## Proteome of CD66b-sorted human neutrophils, pooled from native blood cells and cells cultured from CD34+ progenitors [1-357 of 2505]

Human neutrophils were sorted by the granulocyte marker CD66b from two donor-matched sources: mature neutrophils taken directly from blood, and neutrophils grown for 18 days from CD34+ blood stem and progenitor cells in a cytokine sequence ending with G-CSF. This page treats both sources together as one neutrophil material. Cultured neutrophils are thought to resemble the immature neutrophils released from bone marrow during emergency granulopoiesis.

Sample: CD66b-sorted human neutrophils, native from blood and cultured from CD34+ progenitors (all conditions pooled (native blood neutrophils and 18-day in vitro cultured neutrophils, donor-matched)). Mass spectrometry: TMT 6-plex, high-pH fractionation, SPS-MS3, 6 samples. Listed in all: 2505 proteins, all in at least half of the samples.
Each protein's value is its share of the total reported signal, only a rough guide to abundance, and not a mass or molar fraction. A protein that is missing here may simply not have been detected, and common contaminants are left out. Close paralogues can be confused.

rank	gene or accession	description	amount (ppm)
1	S100A9	Protein S100-A9	44000
2	S100A8	Protein S100-A8	39000
3	H2BC18	Histone H2B type 2-F	22000
4	HIST1H4J	Histone H4	11000
5	MYH9	Myosin, heavy polypeptide 9, non-muscle, isoform CRA_a	8500
6	TMSB4X	Thymosin beta-4	7900
7	TLN1	Talin-1	7200
8	BASP1	Brain acid soluble protein 1	7000
9	MPO	Myeloperoxidase	6800
10	HEL-S-15	Cofilin 1 (Non-muscle), isoform CRA_b	6700
11	LYZ	Lysozyme C	6500
12	S100A12	Protein S100-A12	6400
13	ANXA6	Annexin	6300
14	TPM3	Tropomyosin 3 isoform 3	6300
15	PFN1	Profilin-1	6200
16	MYL6	Myosin light polypeptide 6	6000
17	AHNAK	Neuroblast differentiation-associated protein AHNAK	5600
18	LCP1	Plastin-2	5300
19	VIM	Vimentin	5300
20	LCN2	Neutrophil gelatinase-associated lipocalin	5200
21	P4HB	Protein disulfide-isomerase	5100
22	H3-3A	Histone H3.3	5100
23	TAGLN2	Transgelin-2	4600
24	LSP1	Lymphocyte-specific protein 1	4600
25	ARPC5	Actin-related protein 2/3 complex subunit 5	4400
26	VCL	Vinculin	4200
27	TALDO1	Transaldolase	4100
28	ENO1	Alpha-enolase	4000
29	PGAM1	Phosphoglycerate mutase	4000
30	HEL-S-68p	Phosphoglycerate kinase	4000
31	CTSD	Cathepsin D	3900
32	MNDA	Epididymis secretory sperm binding protein	3900
33	PRAM1	PML-RARA-regulated adapter molecule 1	3900
34	HMGN2	Non-histone chromosomal protein HMG-17	3900
35	ANXA1	Annexin A1	3800
36	ACTN4	Actinin alpha 4 isoform 1	3700
37	HEL-S-269	Protein disulfide-isomerase	3700
38	ANXA3	Annexin A3	3600
39	SPTAN1	Spectrin alpha chain, non-erythrocytic 1	3600
40	VASP	Vasodilator-stimulated phosphoprotein isoform 1	3500
41	HEL-S-89n	Epididymis secretory sperm binding protein Li 89n	3500
42	B4DW52	cDNA FLJ55253, highly similar to Actin, cytoplasmic 1	3400
43	STMN1	Stathmin	3300
44	BCAP31	B-cell receptor-associated protein 31	3300
45	GAPDH	Glyceraldehyde-3-phosphate dehydrogenase	3300
46	ITGB2	Integrin beta	3200
47	PRTN3	Proteinase 3 (Serine proteinase, neutrophil, Wegener granulomatosis autoantigen), isoform CRA_a	3200
48	A0A384NPW1	Epididymis secretory sperm binding protein	3200
49	RRBP1	p180/ribosome receptor	3200
50	LTF	Lactoferrin	3100
51	AIF1	Allograft inflammatory factor 1	3100
52	A8K486	Peptidyl-prolyl cis-trans isomerase	2900
53	CALM2	Calmodulin-2	2900
54	A8K690	cDNA FLJ76863, highly similar to Homo sapiens stress-induced-phosphoprotein 1 (Hsp70/Hsp90-organizing protein) (STIP1), mRNA	2800
55	A1E282	Beta-actin	2700
56	CAMP	Cathelicidin antimicrobial peptide	2700
57	MKI67	Proliferation marker protein Ki-67	2700
58	LMNB1	Lamin-B1	2700
59	PLIN3	Perilipin-3	2600
60	B4DJQ5	cDNA FLJ59211, highly similar to Glucosidase 2 subunit beta	2500
61	Q8WVX7	Ribosomal protein S19	2500
62	ALDOA	Fructose-bisphosphate aldolase	2500
63	B2RDY9	Adenylyl cyclase-associated protein	2400
64	MYL12A	Myosin regulatory light chain 12A	2400
65	TPI1	Triosephosphate isomerase	2400
66	YWHAB	14-3-3 protein beta/alpha	2400
67	S100P	Protein S100-P	2400
68	B4DUI8	cDNA FLJ52761, highly similar to Actin, aortic smooth muscle	2300
69	NCL	Nucleolin	2300
70	RPS3A	Small ribosomal subunit protein eS1	2300
71	Q53GA1	Elongation factor 1-alpha	2300
72	H2BC11	Histone H2B type 1-J	2200
73	ITGAM	Integrin alpha-M	2200
74	TXN	Thioredoxin	2200
75	ENSA	Alpha-endosulfine	2200
76	MAP4	Microtubule-associated protein	2200
77	B2R983	cDNA, FLJ94267, highly similar to Homo sapiens glutathione S-transferase omega 1 (GSTO1), mRNA	2200
78	MSN	Moesin	2200
79	S100A4	Protein S100-A4	2200
80	PPIB	Peptidyl-prolyl cis-trans isomerase B	2200
81	ARHGDIB	Rho GDP-dissociation inhibitor 2	2100
82	A0A384NY87	Epididymis secretory sperm binding protein	2100
83	HP	Haptoglobin	2100
84	HNRNPC	Heterogeneous nuclear ribonucleoproteins C1/C2	2100
85	BPI	Bactericidal permeability-increasing protein	2100
86	MDH2	Malate dehydrogenase	2100
87	LASP1	LIM and SH3 domain protein 1	2000
88	B2R5H0	Protein S100	2000
89	PSAP	Prosaposin	2000
90	AK2	Adenylate kinase 2, mitochondrial	2000
91	GYG1	Glycogenin-1	2000
92	S100A6	Protein S100-A6	2000
93	SSB	Lupus La protein	2000
94	ANXA5	Annexin A5	1900
95	ACTN1	Actinin, alpha 1, isoform CRA_a	1900
96	RCSD1	CapZ-interacting protein	1900
97	UBA52	Ubiquitin A-52 residue ribosomal protein fusion product 1	1900
98	A0A384P5T6	Epididymis secretory sperm binding protein	1900
99	PRDX5	Peroxiredoxin-5, mitochondrial	1900
100	RPL10A	Large ribosomal subunit protein uL1	1900
101	A0A384P5G6	Epididymis secretory sperm binding protein	1800
102	HEL-S-115	SH3 domain-binding glutamic acid-rich-like protein	1800
103	Q59E93	Aminopeptidase	1800
104	LRRFIP1	Leucine rich repeat (In FLII) interacting protein 1, isoform CRA_c	1800
105	EFHD2	EF-hand domain family, member D2, isoform CRA_a	1700
106	NME1-NME2	Nucleoside diphosphate kinase	1700
107	HEL-S-129m	Epididymis secretory sperm binding protein Li 129m	1700
108	CDC37	CDC37 cell division cycle 37 homolog (S. cerevisiae), isoform CRA_a	1700
109	RPS10	Small ribosomal subunit protein eS10	1600
110	ZYX	Zyxin	1600
111	PTPNS1	Protein tyrosine phosphatase, non-receptor type substrate 1, isoform CRA_a	1600
112	TPM4	Tropomyosin alpha-4 chain	1600
113	GPI	Glucose-6-phosphate isomerase	1600
114	ANXA2	Annexin A2	1500
115	CRISP3	Cysteine-rich secretory protein 3	1500
116	NPC2	NPC intracellular cholesterol transporter 2	1500
117	YWHAZ	Epididymis luminal protein 4	1500
118	MANF	Mesencephalic astrocyte-derived neurotrophic factor	1500
119	CKAP4	Cytoskeleton-associated protein 4, isoform CRA_c	1500
120	SERPINA1	Alpha-1-antitrypsin	1500
121	B4DWA6	F-actin-capping protein subunit beta	1500
122	KTN1	Kinectin 1 (Kinesin receptor), isoform CRA_a	1500
123	UTRN	Utrophin	1500
124	HSPD1	Epididymis secretory sperm binding protein	1400
125	ANXA11	Annexin A11	1400
126	ATP6V1E1	ATPase, H+ transporting, lysosomal 31kDa, V1 subunit E isoform 1	1400
127	RAP1B	RAP1B, member of RAS oncogene family, isoform CRA_a	1400
128	HIST1H1E	Histone 1, H1e	1400
129	MAPRE1	Microtubule-associated protein RP/EB family member 1	1400
130	CYRIB	CYFIP-related Rac1 interactor B	1400
131	B2R6S9	cDNA, FLJ93097, highly similar to Homo sapiens low density lipoprotein receptor-related protein associated protein 1 (LRPAP1), mRNA	1400
132	CDV3	Protein CDV3 homolog	1400
133	VAT1	Vesicle amine transport protein 1 homolog (T californica), isoform CRA_a	1400
134	RPS13	Small ribosomal subunit protein uS15	1400
135	BIN2	Bridging integrator 2	1400
136	KHSRP	Far upstream element-binding protein 2	1300
137	DBI	Diazepam binding inhibitor, splice form 1D(2)	1300
138	TPD52L2	Tumor protein D54	1300
139	H2AC4	Histone H2A type 1-B/E	1300
140	NEDD8-MDP1	NEDD8-MDP1 readthrough	1300
141	HCLS1	Hematopoietic lineage cell-specific protein	1300
142	YWHAH	Tyrosine 3-monooxygenase/tryptophan 5-monooxygenase activation protein, eta polypeptide, isoform CRA_b	1300
143	PBEF1	Nicotinamide phosphoribosyltransferase	1300
144	H2AX	Histone H2AX	1300
145	ERP70	Protein disulfide-isomerase A4	1300
146	MCEMP1	Mast cell-expressed membrane protein 1	1300
147	FMNL1	Formin-like protein 1	1200
148	PSME2	Proteasome activator complex subunit 2	1200
149	SOD1	Superoxide dismutase [Cu-Zn]	1200
150	H2AZ1	Histone H2A.Z	1200
151	COX4I1	Cytochrome c oxidase subunit 4 isoform 1, mitochondrial	1200
152	TFAM	Mitochondrial transcription factor A	1200
153	FAM107B	Protein FAM107B	1200
154	ICAM3	Intercellular adhesion molecule 3	1200
155	B4E284	cDNA FLJ51188, highly similar to N-acetylglucosamine-6-sulfatase (EC3.1.6.14)	1200
156	ERP29	Endoplasmic reticulum resident protein 29	1200
157	B4DS66	MICOS complex subunit MIC60	1200
158	HSPA1B	Heat shock 70 kDa protein 1B	1200
159	RPLP2	Large ribosomal subunit protein P2	1200
160	ST13	Hsc70-interacting protein	1200
161	RPS25	Small ribosomal subunit protein eS25	1100
162	SERPINB1	Leukocyte elastase inhibitor	1100
163	B2RDE1	cDNA, FLJ96568, highly similar to Homo sapiens tropomyosin 3 (TPM3), mRNA	1100
164	ASAH1	N-acylsphingosine amidohydrolase (Acid ceramidase) 1, isoform CRA_c	1100
165	CNN2	Calponin	1100
166	ATP5PO	ATP synthase peripheral stalk subunit OSCP, mitochondrial	1100
167	BST1	ADP-ribosyl cyclase/cyclic ADP-ribose hydrolase 2	1100
168	TMPO	Lamina-associated polypeptide 2, isoform alpha	1100
169	DIAPH1	Protein diaphanous homolog 1	1100
170	A0A384P5U2	Epididymis secretory sperm binding protein	1100
171	CEACAM8	Carcinoembryonic antigen-related cell adhesion molecule 8	1100
172	HP1BP3	Heterochromatin protein 1-binding protein 3	1100
173	NUCB2	Nucleobindin-2	1100
174	NPM1	Nucleophosmin	1100
175	SNRPD2	Small nuclear ribonucleoprotein Sm D2	1100
176	TKT	Transketolase	1000
177	VNN2	Pantetheine hydrolase VNN2	1000
178	PTPRC	Receptor-type tyrosine-protein phosphatase C	1000
179	A0A384MDX9	Epididymis secretory sperm binding protein	1000
180	IL16	Pro-interleukin-16	1000
181	CLIP1	CAP-Gly domain-containing linker protein 1	1000
182	TXLNA	Alpha-taxilin	1000
183	MIA3	Transport and Golgi organization protein 1 homolog	1000
184	SH3BGRL3	SH3 domain binding glutamic acid-rich protein like 3, isoform CRA_a	1000
185	HMGN1	Non-histone chromosomal protein HMG-14	1000
186	WIPF1	WAS/WASL-interacting protein family member 1	990
187	PCNP	PEST proteolytic signal-containing nuclear protein	990
188	NASP	Nuclear autoantigenic sperm protein	990
189	RPL30	Ribosomal protein L30, isoform CRA_b	980
190	HEL-S-67p	Epididymis secretory sperm binding protein Li 67p	970
191	DNM2	Dynamin-2	970
192	ATP5PF	ATP synthase-coupling factor 6, mitochondrial	970
193	CD44	CD44 antigen	960
194	ATP5PD	ATP synthase peripheral stalk subunit d, mitochondrial	960
195	LIMD2	LIM domain-containing protein 2	960
196	SF3A1	Splicing factor 3a, subunit 1, 120kDa, isoform CRA_a	960
197	UBTF	Nucleolar transcription factor 1	960
198	SNAP29	Synaptosomal-associated protein 29	960
199	HEL-S-99n	Calreticulin	960
200	HEL-S-30	Pyruvate kinase	950
201	SPTBN1	Spectrin beta chain	950
202	CTSS	Cathepsin S	950
203	MARCKS	Myristoylated alanine-rich C-kinase substrate	950
204	DNAJC9	DnaJ homolog subfamily C member 9	940
205	RPL7A	Large ribosomal subunit protein eL8	940
206	BAX	Apoptosis regulator BAX	930
207	CTSA	Carboxypeptidase	930
208	SRP14	Signal recognition particle 14 kDa protein	930
209	DKFZp686E1899	Uncharacterized protein DKFZp686E1899	930
210	SRP9	Signal recognition particle 9 kDa protein	920
211	TRIR	Telomerase RNA component interacting RNase	920
212	TOR1AIP1	Torsin-1A-interacting protein 1	920
213	HIP1	Huntingtin-interacting protein 1	910
214	PA2G4	PA2G4 protein	910
215	ATXN2L	Ataxin-2-like protein	910
216	JPT2	Jupiter microtubule associated homolog 2	900
217	HEL-S-153w	Alpha-1-acid glycoprotein	890
218	NAPA	Alpha-soluble NSF attachment protein	890
219	GLRX	Glutaredoxin (Thioltransferase), isoform CRA_c	880
220	RAB7A	Ras-related protein Rab-7a	880
221	NIBAN1	Protein Niban 1	880
222	CKAP5	Cytoskeleton-associated protein 5	870
223	TMA7	Translation machinery-associated protein 7	860
224	WAS	Actin nucleation-promoting factor WAS	860
225	GOLGA3	Golgin subfamily A member 3	860
226	ARG1	Arginase-1	860
227	HEL-S-125m	Epididymis luminal protein 35	860
228	GMFG	Glia maturation factor gamma	860
229	ANXA4	Annexin A4	850
230	NHERF1	Na(+)/H(+) exchange regulatory cofactor NHE-RF1	840
231	ANP32B	Acidic leucine-rich nuclear phosphoprotein 32 family member B	840
232	PGD	6-phosphogluconate dehydrogenase, decarboxylating	840
233	SUMO3	Small ubiquitin-related modifier 3	830
234	GRN	Progranulin	830
235	ILF3	Interleukin enhancer-binding factor 3	830
236	SPCS2	Signal peptidase complex subunit 2	830
237	GSTK1	Glutathione S-transferase kappa 1	830
238	A0A384NL93	Epididymis secretory sperm binding protein	830
239	YWHAE/FAM22A	YWHAE/FAM22A fusion protein	830
240	HMGB3	High mobility group protein B3	820
241	H3BNC9	Cytoplasmic polyadenylation element-binding protein 1	820
242	B3KTT6	cDNA FLJ38699 fis, clone KIDNE2002168, highly similar to Short chain 3-hydroxyacyl-CoA dehydrogenase, mitochondrial	810
243	EHD1	EH domain-containing protein 1	810
244	CLIC1	Chloride intracellular channel protein 1	810
245	GRPEL1	GrpE protein homolog 1, mitochondrial	810
246	TNFAIP8	Tumor necrosis factor alpha-induced protein 8	810
247	FLNA	Filamin-A	810
248	CHMP4B	Charged multivesicular body protein 4b	800
249	RPS2	Small ribosomal subunit protein uS5	800
250	PFDN2	Prefoldin subunit 2	790
251	BACC1	BPTF-associated chromatin complex component 1	790
252	TBCA	Tubulin-specific chaperone A	790
253	SH3KBP1	SH3 domain-containing kinase-binding protein 1	790
254	CACYBP	Calcyclin-binding protein	780
255	RPL38	Large ribosomal subunit protein eL38	780
256	RPS18	Small ribosomal subunit protein uS13	780
257	RNASE2	Non-secretory ribonuclease	780
258	RAD23B	UV excision repair protein RAD23 homolog B	780
259	DEK	Protein DEK	770
260	EIF5A	Eukaryotic translation initiation factor 5A-1	770
261	H3-7	Histone H3-7	770
262	GATAD2A	GATA zinc finger domain containing 2A, isoform CRA_a	770
263	FEN1	Flap endonuclease 1	770
264	PRDX1	Peroxiredoxin-1	770
265	SPN	Leukosialin	760
266	HEL-S-34	Epididymis secretory protein Li 34	760
267	H1-5	Histone H1.5	750
268	HEL-S-276	Proteasome subunit alpha type	750
269	LAMP1	Lysosomal-associated membrane protein 1, isoform CRA_a	750
270	TNRC5	Trinucleotide repeat containing 5, isoform CRA_c	750
271	hCG_1991735	HCG1991735, isoform CRA_a	740
272	PLEKHO2	Pleckstrin homology domain-containing family O member 2	740
273	PCBP1	Poly(rC)-binding protein 1	740
274	RBMX	RNA-binding motif protein, X chromosome	740
275	ANXA7	Annexin A7	730
276	RPS16	Small ribosomal subunit protein uS9	730
277	PSMC2	26S proteasome regulatory subunit 7	730
278	GLO1	Lactoylglutathione lyase	730
279	VSIR	V-type immunoglobulin domain-containing suppressor of T-cell activation	730
280	EDF1	Endothelial differentiation-related factor 1	720
281	A0A109NGN6	Proteasome subunit alpha type	720
282	MGAM	Maltase-glucoamylase	720
283	FKBP15	FK506-binding protein 15	720
284	ETFB	Electron transfer flavoprotein subunit beta	720
285	SRA1	Steroid receptor RNA activator 1, isoform CRA_a	710
286	VDAC1	Non-selective voltage-gated ion channel VDAC1	710
287	C7orf24	Chromosome 7 open reading frame 24	700
288	SARNP	SAP domain-containing ribonucleoprotein	700
289	A0A384N5Z8	Epididymis secretory sperm binding protein	700
290	MAPKAPK2	MAP kinase-activated protein kinase 2	700
291	RPS3	Small ribosomal subunit protein uS3	700
292	A8KAL2	cDNA FLJ76981, highly similar to Homo sapiens golgi autoantigen, golgin subfamily a, 5 (GOLGA5), mRNA	690
293	CTSH	Pro-cathepsin H	690
294	PSTPIP2	Proline-serine-threonine phosphatase-interacting protein 2	690
295	FKBP3	Peptidyl-prolyl cis-trans isomerase FKBP3	690
296	CTSG	Cathepsin G	680
297	ELANE	Neutrophil elastase	680
298	MMP9	Matrix metalloproteinase-9	680
299	XRCC6	X-ray repair cross-complementing protein 6	680
300	TCN1	Transcobalamin-1	680
301	STX3	Syntaxin-3	680
302	HEL-S-100n	Chaperonin containing TCP1, subunit 2 (Beta), isoform CRA_b	680
303	DRIP4	Dopamine receptor interacting protein 4	680
304	EVI2B	Protein EVI2B	670
305	B2RBR9	cDNA, FLJ95650, highly similar to Homo sapiens karyopherin (importin) beta 1 (KPNB1), mRNA	670
306	WBP11	WW domain binding protein 11, isoform CRA_a	670
307	TACC3	Transforming acidic coiled-coil-containing protein 3	670
308	SNRPC	U1 small nuclear ribonucleoprotein C	670
309	A0A384MQX1	Epididymis secretory sperm binding protein	670
310	SF1	Splicing factor 1, isoform CRA_d	660
311	RNASE3	Eosinophil cationic protein	660
312	B2R5M8	Isocitrate dehydrogenase	660
313	EL52	Epididymis luminal secretory protein 52	660
314	SH3GL1	Endophilin-A2	660
315	SGTA	Small glutamine-rich tetratricopeptide repeat-containing protein alpha	660
316	Q53HV2	T-complex protein 1 subunit eta	660
317	PECAM1	Platelet endothelial cell adhesion molecule	650
318	AARS1	Alanine--tRNA ligase, cytoplasmic	650
319	THRAP3	Thyroid hormone receptor-associated protein 3	650
320	FCGR3B	Low affinity immunoglobulin gamma Fc region receptor III-B	650
321	RANGAP1	Ran GTPase activating protein 1, isoform CRA_d	650
322	B4DNE1	cDNA FLJ52708, highly similar to Basigin	640
323	NAPG	Gamma-soluble NSF attachment protein	640
324	B2R4D5	Actin-related protein 2/3 complex subunit 3	640
325	A0A140VK27	Leukotriene A(4) hydrolase	640
326	VBP1	Prefoldin subunit 3	630
327	ADA	Adenosine deaminase	630
328	RANBP5	RAN binding protein 5, isoform CRA_d	630
329	SNRPA1	U2 small nuclear ribonucleoprotein A'	620
330	AIMP1	Aminoacyl tRNA synthase complex-interacting multifunctional protein 1	620
331	ALYREF	THO complex subunit 4	620
332	A8K8U1	cDNA FLJ77762, highly similar to Homo sapiens cullin-associated and neddylation-dissociated 1 (CAND1), mRNA	620
333	MIA2	Melanoma inhibitory activity protein 2	610
334	GCA	Grancalcin	610
335	Q96DP0	cDNA FLJ31479 fis, clone NT2NE2001634, moderately similar to NADH-UBIQUINONE OXIDOREDUCTASE 9 KD SUBUNIT	610
336	HMGB1	High-mobility group box 1, isoform CRA_a	610
337	LMNB2	Lamin-B2	610
338	PSMD9	26S proteasome non-ATPase regulatory subunit 9	610
339	TCERG1	Transcription elongation regulator 1	610
340	C19orf53	Leydig cell tumor 10 kDa protein homolog	610
341	CHCHD3	MICOS complex subunit	600
342	TOMM70	Mitochondrial import receptor subunit TOM70	600
343	UBE2I	SUMO-conjugating enzyme UBC9	600
344	B2R888	Monocyte differentiation antigen CD14	600
345	CCDC22	Coiled-coil domain-containing protein 22	600
346	HMGB2	High mobility group protein B2	600
347	PCMT1	Protein-L-isoaspartate O-methyltransferase	590
348	FTL	Ferritin	590
349	B3KNI2	cDNA FLJ14650 fis, clone NT2RP2002185, highly similar to Ubiquilin-1	590
350	PPIF	Peptidyl-prolyl cis-trans isomerase F, mitochondrial	590
351	A8K3C3	T-complex protein 1 subunit delta	590
352	CHMP2A	Charged multivesicular body protein 2a	590
353	HEL-S-283	Epididymis secretory protein Li 283	580
354	EEF1D	Elongation factor 1-delta	580
355	CORO1A	Coronin	580
356	TMSB10	Thymosin, beta 10, isoform CRA_a	580
357	TPP1	Tripeptidyl peptidase I, isoform CRA_a	580

The calprotectin subunits S100A8 and S100A9 lead the list, followed by histones and a dense set of actin-cytoskeleton proteins such as talin, profilin, cofilin and non-muscle myosin, as expected for a motile phagocyte. Granule contents are well represented, including myeloperoxidase and proteinase 3 from azurophil granules, and lysozyme, lipocalin-2 and lactoferrin from specific granules. Values are each protein's percentage share of the total signal, not absolute amounts. The six replicates are repeats from only three donors, not six independent individuals. Because the material mixes mature blood neutrophils with less mature cultured cells, granule protein levels here average two different maturation states, and several entries carry uninformative database names such as 'epididymis secretory protein'.